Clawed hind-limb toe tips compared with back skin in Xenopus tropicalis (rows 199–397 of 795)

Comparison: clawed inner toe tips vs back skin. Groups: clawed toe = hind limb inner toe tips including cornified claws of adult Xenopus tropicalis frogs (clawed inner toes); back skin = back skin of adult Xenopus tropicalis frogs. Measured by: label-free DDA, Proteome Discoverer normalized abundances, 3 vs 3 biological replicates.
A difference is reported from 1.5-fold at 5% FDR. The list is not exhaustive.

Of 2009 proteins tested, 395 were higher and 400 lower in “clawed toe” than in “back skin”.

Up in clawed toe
  hadhb – Hydroxyacyl-CoA dehydrogenase trifunctional multienzyme complex subunit beta [Q6P8B9]  13-fold, q=0.0008
  snrpb – Small nuclear ribonucleoprotein-associated protein [Q6NX14]  13-fold, q=0.002
  capn2 – Calpain-2 catalytic subunit [A0A8J1JHY1]  13-fold, q=0.001
  ruvbl1 – RuvB-like helicase [F6Q5T7]  12-fold, q=0.006
  pcbd1 – 4a-hydroxytetrahydrobiopterin dehydratase [Q640A1]  12-fold, q=0.001
  adar – double-stranded RNA-specific adenosine deaminase isoform X3 [A0A8J1IQ55]  11-fold, q=0.001
  dsp – Desmoplakin [A0A6I8Q3P5]  11-fold, q=0.002
  srsf2 – Serine/arginine-rich splicing factor 2 [Q6P366]  11-fold, q=0.007
  nectin1 – nectin-1 isoform X3 [A0A8J0T2Q7]  11-fold, q=0.003
  ktn1 – Kinectin 1 [A0A6I8PWW8]  11-fold, q=0.003
  LOC100492398 – loricrin isoform X5 [A0A8J1IQS8]  11-fold, q=0.004
  col4a5 – collagen alpha-5(IV) chain isoform X1 [A0A8J0R3V1]  11-fold, q=0.006
  pkp3 – Plakophilin-3 [F7B720]  10-fold, q=0.001
  cnot1 – CCR4-NOT transcription complex subunit 1 [A0A6I8R0I0]  9.9-fold, q=0.008
  LOC100498581 – apoptosis-inducing factor 3 [A0A6I8PZ84]  9.6-fold, q=0.004
  evpl – Envoplakin [A0A803KFS7]  9.5-fold, q=0.001
  tfrc – Transferrin receptor protein 1 [B3DL47]  9.4-fold, q=0.02
  LOC734098 – LOC734098 protein [B1WB34]  9.1-fold, q=0.001
  ppil1 – Peptidyl-prolyl cis-trans isomerase [Q6DFT0]  8.8-fold, q=0.008
  adrm1 – Proteasomal ubiquitin receptor ADRM1 [Q6P877]  8.7-fold, q=0.02
  cluh – Clustered mitochondria protein homolog [A0A8J1J2B9]  8.6-fold, q=0.001
  nefl – Neurofilament light polypeptide [B4F721]  8.6-fold, q=0.004
  tgm1 – Transglutaminase 1 [F7DL32]  8.5-fold, q=0.001
  wdr26 – WD repeat-containing protein 26 [A0A6I8S238]  8.5-fold, q=0.02
  sptb – Spectrin beta chain [A0A6I8SUV8]  8.2-fold, q=0.02
  cox6c – Cytochrome c oxidase subunit 6C [Q5U402]  7.9-fold, q=0.02
  rpl18 – 60S ribosomal protein L18 [Q63ZF9]  7.9-fold, q=0.007
  cltb – Clathrin light chain [Q5XGH5]  7.9-fold, q=0.02
  stmn1 – Stathmin [F7EUJ1]  7.7-fold, q=0.007
  znf185 – zinc finger protein 185 isoform X10 [A0A8J1IRT9]  7.7-fold, q=0.005
  arhgap1 – Arhgap1 protein [Q66IH1]  7.5-fold, q=0.01
  etfdh – Electron transfer flavoprotein-ubiquinone oxidoreductase [A0A6I8R1S5]  7.2-fold, q=0.005
  tbca – Tubulin-specific chaperone A [A4QNK9]  7.1-fold, q=0.007
  blmh – Bleomycin hydrolase [A0A5S6NQZ1]  7.1-fold, q=0.005
  magoh – protein mago nashi homolog [A0A8J0QID3]  7-fold, q=0.006
  ubb – polyubiquitin-B isoform X1 [A0A8J0SFF2]  6.9-fold, q=0.01
  lmnb1 – Lamin B1 [Q28BX6]  6.9-fold, q=0.001
  nono – Non-POU domain-containing, octamer-binding [A0A803JCL3]  6.8-fold, q=0.003
  jup – Junction plakoglobin [Q6P259]  6.6-fold, q=0.004
  htatip2 – HIV-1 Tat interactive protein 2 [Q6DJ19]  6.6-fold, q=0.006
  ppp1r7 – Protein phosphatase 1 regulatory subunit 7 [Q6DIQ3]  6.5-fold, q=0.002
  hnrnpm – Heterogeneous nuclear ribonucleoprotein M [F7C3Q6]  6.5-fold, q=0.004
  ddx19b – RNA helicase [Q6P887]  6.4-fold, q=0.003
  mcm7 – DNA replication licensing factor mcm7 [Q6NX31]  6.4-fold, q=0.03
  MGC147490 – Uncharacterized protein LOC780335 [Q05AR2]  6.4-fold, q=0.04
  camk2d – calcium/calmodulin-dependent protein kinase [A0A6I8QT10]  6.4-fold, q=0.004
  omd – Osteomodulin [A0A6I8SFJ2]  6.4-fold, q=0.03
  cnn3 – Calponin [A0A803KKP8]  6.4-fold, q=0.004
  LOC116408062 – WAP four-disulfide core domain protein 5-like [A0A8J1IYK6]  6.4-fold, q=0.01
  LOC100485203 – Vacuolar fusion protein MON1 homolog B [A0A803K5B1]  6.3-fold, q=0.03
  suclg1 – Succinate--CoA ligase [A0A6I8S5E0]  6.3-fold, q=0.001
  tln1 – Talin 1 [A0A6I8QU02]  6.3-fold, q=0.001
  lrba – lipopolysaccharide-responsive and beige-like anchor protein [A0A8J0QNC3]  6.2-fold, q=0.02
  LOC116407999 – protein-glutamine gamma-glutamyltransferase E-like [A0A8J1IXZ2]  6.1-fold, q=0.005
  paics.1 – Uncharacterized protein paics.1 isoform X3 [A0A8J1J096]  6-fold, q=0.003
  ctcf – CCCTC-binding factor [A0A6I8Q146]  5.9-fold, q=0.02
  pcsk6 – Proprotein convertase subtilisin/kexin type 6 [A0A7D9NJT7]  5.9-fold, q=0.05
  ankle1 – Otolin 1 [F6TWI0]  5.9-fold, q=0.006
  cad – CAD protein [F7CX88]  5.9-fold, q=0.01
  LOC116410828 – whey acidic protein-like [A0A8J1JIX1]  5.9-fold, q=0.009
  bcl2l13 – bcl-2-like protein 13 [A0A803J6Q3]  5.8-fold, q=0.007
  adh1b – Alcohol dehydrogenase 1B [Q5I0R0]  5.7-fold, q=0.01
  rab29 – Nuclear casein kinase and cyclin-dependent kinase substrate 1 [A0A803JMI9]  5.5-fold, q=0.007
  srsf9 – Serine/arginine-rich-splicing factor 9 [A0A803KIE9]  5.5-fold, q=0.004
  ap1m2 – AP-1 complex subunit mu-2 [Q6DF04]  5.5-fold, q=0.02
  por – NADPH--cytochrome P450 reductase [A0A6I8QEP3]  5.4-fold, q=0.03
  slc44a2 – Choline transporter-like protein [A0A6I8R4V8]  5.3-fold, q=0.01
  dars1 – Aspartate--tRNA ligase, cytoplasmic [A0A803KHA2]  5.3-fold, q=0.005
  LOC101732876 – Histone H1B-like [A0A803KD42]  5.3-fold, q=0.01
  irf2bpl – Interferon regulatory factor 2-binding protein-like [F7ASH9]  5.2-fold, q=0.04
  glrx3 – Glutaredoxin-3 [A0A6I8QAL8]  5.2-fold, q=0.007
  lgalsl – Galectin-related protein [Q6NVI7]  5.2-fold, q=0.02
  ctbp1 – C-terminal binding protein 1 [A0A6I8QCJ8]  5.2-fold, q=0.008
  LOC100485344 – Prostaglandin reductase 1 [A0A8J1IN71]  5.1-fold, q=0.02
  rab25 – RAB25, member RAS oncogene family [Q66KL6]  5.1-fold, q=0.01
  mmp9.1 – Matrix metalloproteinase-9 [Q6DF16]  5-fold, q=0.01
  CLIC3 – CLIC3 protein [Q0IIS9]  5-fold, q=0.006
  crabp2 – Cellular retinoic acid-binding protein 2 [Q6DEX2]  4.9-fold, q=0.03
  eps8l2 – EPS8-like 2 [A0A6I8SGA2]  4.9-fold, q=0.02
  mgst3 – Microsomal Glutathione S-transferase 3 [Q6DDA5]  4.9-fold, q=0.006
  psmc4 – 26S proteasome regulatory subunit 6B [Q66JJ6]  4.9-fold, q=0.003
  tars1 – threonine--tRNA ligase [F6SGS0]  4.9-fold, q=0.006
  elob – Elongin B [Q6P7Z2]  4.8-fold, q=0.006
  sf3b3 – Splicing factor 3b subunit 3 [A0A6I8QV33]  4.8-fold, q=0.005
  pip5k1b – Phosphatidylinositol-4-phosphate 5-kinase, type I, beta [A0A6I8Q3Y8]  4.8-fold, q=0.03
  alad – Delta-aminolevulinic acid dehydratase [A0A6I8QPW8]  4.8-fold, q=0.01
  col17a1 – collagen alpha-1(XVII) chain isoform X2 [A0A8J1JV20]  4.7-fold, q=0.004
  tgm5 – Transglutaminase 5 [F6Z5P5]  4.7-fold, q=0.01
  tpm1 – tropomyosin alpha-1 chain isoform X5 [A0A8J0SIH7]  4.7-fold, q=0.008
  ubqln4 – Ubiquilin 4 [A0A6I8S3W7]  4.7-fold, q=0.008
  letm1 – Mitochondrial proton/calcium exchanger protein [A0A6I8RA97]  4.7-fold, q=0.01
  cnp – 2',3'-cyclic-nucleotide 3'-phosphodiesterase [A0A803J5W5]  4.7-fold, q=0.005
  selenow2 – selenoprotein W2 [A0A8J0QH51]  4.6-fold, q=0.03
  ddx5 – Probable ATP-dependent RNA helicase DDX5 [F6VZH2]  4.5-fold, q=0.007
  A0A6I8ST73 – H15 domain-containing protein  4.5-fold, q=0.02

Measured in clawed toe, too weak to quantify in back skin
  polr2a – DNA-directed RNA polymerase subunit [A0A6I8R7L6]  3/3 replicates
  chd4 – DNA helicase [A0A8J0SR40]  3/3 replicates
  rbm14 – Novel protein containing RNA recognition motifs. (A.k.a. RRM, RBD, or RNP domain) [Q6P885]  3/3 replicates
  XB5810926 – Provisional ortholog of cytochrome P450 family 4 subfamily B member 1 [A0A6I8R9S5]  3/3 replicates
  tnpo1 – Transportin 1 [A0A6I8Q9K6]  3/3 replicates
  ncbp1 – Nuclear cap-binding protein subunit 1 [Q6DIE2]  3/3 replicates
  ubxn7 – UBX domain-containing protein 7 [A0A8J0SYU6]  3/3 replicates
  cpne2 – Copine II [A0A6I8Q229]  3/3 replicates
  thbs2 – Thrombospondin 2 [F7C8Z2]  3/3 replicates
  slc9a3r2 – Na(+)/H(+) exchange regulatory cofactor NHE-RF [B4F6T3]  3/3 replicates

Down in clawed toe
  entpd2 – Ectonucleoside triphosphate diphosphohydrolase 2 [F7C9S9]  14-fold, q=0.005
  LOC101731924 – nicotinamide N-methyltransferase [A0A1B8Y762]  14-fold, q=0.009
  cnn1 – Calponin [Q5FVW2]  13-fold, q=0.008
  XB5873751 – LOC100127826 protein [A9JTQ8]  13-fold, q=0.0005
  fbn2 – Fibrillin 2 (congenital contractural arachnodactyly) [A0A6I8Q6W9]  13-fold, q=0.0005
  spcs2 – Signal peptidase complex subunit 2 [Q5M8Y1]  13-fold, q=0.006
  col1a1 – Collagen, type I, alpha 1 [L7N2N3]  13-fold, q=0.0009
  abhd14b – Abhydrolase domain-containing 14B [Q0VFB6]  13-fold, q=0.007
  bgn – Biglycan [Q0P4I3]  13-fold, q=0.0005
  lox – Lysyl oxidase homolog [F7BWG1]  13-fold, q=0.005
  mett – Indolethylamine N-methyltransferase-like [A0A1B8Y761]  13-fold, q=0.001
  necap2 – LOC100037850 protein [A2VCZ1]  13-fold, q=0.002
  A0A803JKS4 – Myc box-dependent-interacting protein 1  13-fold, q=0.02
  myl9 – LOC100124811 protein [A4IH81]  12-fold, q=0.0009
  myh11 – Myosin heavy chain 11 [A0A6I8SCY5]  12-fold, q=0.0007
  ctsh – Cathepsin H [A0A803J679]  12-fold, q=0.002
  nebl – Nebulette [A0A803K6T2]  12-fold, q=0.008
  acta1 – Actin, alpha 1, skeletal muscle [F6UH63]  11-fold, q=0.003
  LOC101731595 – Calpain 8 gene 5 [A0A803JN11]  11-fold, q=0.004
  LOC100496020 – Scinderin [A0A803JVU7]  11-fold, q=0.002
  rab5b – RAB5B, member RAS oncogene family [F7CJ19]  11-fold, q=0.01
  TEgg069a24.1 – Ester hydrolase C11orf54 homolog [Q28GJ2]  11-fold, q=0.007
  prrc1 – Protein PRRC1 [Q6P870]  10-fold, q=0.01
  krt55 – Keratin 13 [Q5M8X9]  10-fold, q=0.002
  glud1 – Glutamate dehydrogenase [Q5XGI4]  10-fold, q=0.0007
  LOC100498493 – Glutathione S-transferase omega [F7ANP0]  10-fold, q=0.003
  cspg4 – Chondroitin Sulfate proteoglycan 4 [A0A6I8PV84]  9.8-fold, q=0.005
  scarb2 – Scavenger receptor class B member 2 [Q28HW5]  9.8-fold, q=0.02
  apoh – Beta-2-glycoprotein 1 [A0A803J8P5]  9.6-fold, q=0.02
  faah.3 – Fatty acid amide hydrolase, gene 3 [A0A6I8QQ81]  9.6-fold, q=0.003
  LOC116412020 – Uncharacterized protein LOC116412020 [A0A8J1JWX9]  9.5-fold, q=0.005
  LOC100488471 – Protein-glutamine gamma-glutamyltransferase 4 [A0A6I8Q8E8]  9.5-fold, q=0.005
  tgm2 – Transglutaminase 2 [F7DXE7]  9.5-fold, q=0.006
  LOC116406892 – protein PELPK1-like isoform X2 [A0A8J1IQB0]  9.4-fold, q=0.02
  denr – Density-regulated protein [F6UZH9]  9.3-fold, q=0.01
  col4a2 – Collagen, type IV, alpha 2 [F6TF09]  9.3-fold, q=0.02
  vmo1 – Vitelline membrane outer layer 1 homolog [F6RSA9]  9.3-fold, q=0.007
  tgfbi – Transforming growth factor-beta-induced protein ig-h3 [Q0V9T4]  9.2-fold, q=0.001
  rdd3 – chymotrypsin inhibitor-like [A0A8J1JYW2]  9.1-fold, q=0.008
  tfg – protein TFG [A0A8J0PF12]  9.1-fold, q=0.005
  ckb – creatine kinase [Q28GS7]  9-fold, q=0.003
  decr1 – 2,4-dienoyl-CoA reductase 1 [A0A6I8PRE7]  9-fold, q=0.01
  tmed4 – Transmembrane p24 trafficking protein 4 [F6VD89]  9-fold, q=0.005
  pam – peptidyl-glycine alpha-amidating monooxygenase isoform 1 precursor [A0A8J0QFI1]  9-fold, q=0.004
  nnt – proton-translocating NAD(P)(+) transhydrogenase [B2GUE7]  8.9-fold, q=0.001
  LOC105945597 – pregnancy zone protein [A0A8J1JYJ8]  8.8-fold, q=0.02
  xt6l – XT-6 like [D3WKE1]  8.8-fold, q=0.005
  rrbp1 – ribosome-binding protein 1 isoform X2 [A0A8J1JLK1]  8.8-fold, q=0.001
  ank2 – ankyrin-2 isoform X8 [A0A8J0STX7]  8.5-fold, q=0.008
  ddt – D-dopachrome decarboxylase [Q28J83]  8.4-fold, q=0.001
  fkbp7-prov – peptidylprolyl isomerase [Q5M8U9]  8.4-fold, q=0.009
  phex – Phosphate regulating endopeptidase homolog X-linked [A0A6I8SCF8]  8.2-fold, q=0.003
  adra1d – Procollagen C-endopeptidase enhancer [Q5CZL0]  8.1-fold, q=0.008
  ipo5 – importin-5 isoform X1 [A0A8J0SG22]  8-fold, q=0.006
  col5a2 – Collagen, type V, alpha 2 [F6QGI3]  7.9-fold, q=0.001
  edc4 – Enhancer of mRNA-decapping protein 4 [A0A6I8QQP3]  7.9-fold, q=0.004
  XENTR_v900283715mg – IgGFc-binding protein [A0A1B8Y9G7]  7.8-fold, q=0.009
  qpct – glutaminyl-peptide cyclotransferase [Q28IZ1]  7.6-fold, q=0.02
  LOC448367 – ficolin-like isoform X2 [A0A8J1INW1]  7.6-fold, q=0.02
  lama2 – laminin subunit alpha-2 isoform X1 [A0A8J0T3H2]  7.6-fold, q=0.006
  hspa1a – Heat shock protein family A (Hsp70) member 1A [A0A6I8SRC1]  7.4-fold, q=0.006
  cfl2 – Cofilin-2 [Q5U4Y2]  7.4-fold, q=0.02
  atp2a3 – Calcium-transporting ATPase [Q0V9S4]  7.4-fold, q=0.002
  rac2 – Novel protein similar to ras-related C3 botulinum toxin substrate 1 (Rho family, small GTP binding protein Rac1) [Q5M8J2]  7.3-fold, q=0.02
  col6a3 – Collagen type VI alpha 3 chain [A0A6I8PPX8]  7.3-fold, q=0.0009
  cenpe – Centromere protein E [A0A803JAX9]  7.3-fold, q=0.004
  LOC100497323 – nicotinamide N-methyltransferase [A0A8J0QQR4]  7.3-fold, q=0.006
  scpep1 – Carboxypeptidase [A0A803JNJ8]  7.2-fold, q=0.01
  LOC100498318 – Cystatin-like [A0A803JCU4]  7.1-fold, q=0.004
  mpz – Myelin protein P0 [A0A6I8QPD6]  7-fold, q=0.001
  acsl6 – Crystallin lambda 1 [F6TDU7]  7-fold, q=0.006
  atp5mf – ATP synthase subunit f, mitochondrial [A0A8J0SYQ8]  7-fold, q=0.001
  atp1b3 – Sodium/potassium-transporting ATPase subunit beta [Q6P617]  6.9-fold, q=0.005
  tubb – Tubulin beta chain [Q6GLE7]  6.7-fold, q=0.004
  htra1 – Serine protease HTRA1 [A0A803JKM2]  6.5-fold, q=0.01
  gpm6b – Glycoprotein M6B [A0A803KI96]  6.5-fold, q=0.02
  LOC116411705 – Prolevitide-like [A0A803JZK3]  6.5-fold, q=0.01
  LOC108646272 – Uncharacterized protein LOC108646272 [A0A8J0T2Z1]  6.4-fold, q=0.002
  f13a1 – Coagulation factor XIII, A1 polypeptide [A0A6I8QSC0]  6.4-fold, q=0.02
  A0A6I8RJ02 – Apolipoprotein C2  6.4-fold, q=0.004
  rps15 – 40S ribosomal protein S15 [Q5RJJ6]  6.3-fold, q=0.003
  rab18 – RAB18, member RAS oncogene family [Q28D30]  6.2-fold, q=0.007
  ppp3r1 – Protein phospatase 3 regulatory subunit B alpha isoform type 1 [Q6VN50]  6.1-fold, q=0.006
  fap – Dipeptidyl-peptidase 4 [A0A6I8S5D3]  6.1-fold, q=0.004
  pgam2 – Phosphoglycerate mutase [F6ZRC3]  6-fold, q=0.03
  ckap4 – Cytoskeleton-associated protein 4 [Q0V9B7]  6-fold, q=0.002
  ostf1 – Osteoclast-stimulating factor 1 [Q28H57]  6-fold, q=0.03
  hgd – Homogentisate 1,2-dioxygenase [A0A8J0QHB1]  5.9-fold, q=0.003
  LOC100496379 – Ficolin-1-B [A0A803K593]  5.9-fold, q=0.01
  ltbp4 – Latent-transforming growth factor beta-binding protein 4 [A0A6I8PY10]  5.7-fold, q=0.003
  ilk – Integrin-linked protein kinase [B1H3J0]  5.7-fold, q=0.009
  nucb2 – Nucleobindin 2 [Q5EB33]  5.6-fold, q=0.007
  LOC100485665 – LOW QUALITY PROTEIN: uncharacterized protein LOC100485665 [A0A8J1IUC4]  5.6-fold, q=0.03
  gsn – Gelsolin [Q28DN9]  5.5-fold, q=0.003